# Hordeum vulgare D-3-phosphoglycerate dehydrogenase (A0A287JHF7)

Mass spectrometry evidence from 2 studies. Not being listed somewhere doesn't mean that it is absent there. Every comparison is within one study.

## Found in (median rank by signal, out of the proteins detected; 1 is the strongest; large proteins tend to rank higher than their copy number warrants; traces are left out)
root tip — rank 49 of 3900 (1 study)
root — rank 120 of 1900 (1 study)
shoot — rank 160 of 1800 (1 study)

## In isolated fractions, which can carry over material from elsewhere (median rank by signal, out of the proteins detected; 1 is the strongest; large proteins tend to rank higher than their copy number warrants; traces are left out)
root tip, chromosome-depleted fraction — rank 140 of 4200 (1 study)
root tip, chromosomes — rank 180 of 3400 (1 study)